Mus musculus Cilia- and flagella-associated protein 90 (Cfap90) [Q9DAR0]

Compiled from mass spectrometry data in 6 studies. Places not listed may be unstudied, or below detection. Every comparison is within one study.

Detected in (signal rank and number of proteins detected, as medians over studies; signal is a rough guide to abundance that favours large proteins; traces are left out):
- sperm  rank 1500 of 4600 (2 studies, 1000 to 1900)
- testis  rank 4000 of 8400 (1 study)
- round spermatids  rank 3600 of 5200 (1 study)

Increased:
- medium from Atg7 knockout adipocytes vs medium from wild type adipocytes, both on high-fat diet, in medium conditioned for 24 h by gonadal white adipose tissue adipocytes from high-fat-diet-fed mice: 2.6-fold (n=4)

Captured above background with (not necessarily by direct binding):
- APEX2-CDK3 proximity labeling vs control AAV, in biotin-phenol proximity-labeled streptavidin pull-downs from AAV-infected primary mouse cortical neurons: quantified only in APEX2-CDK3 (n=3)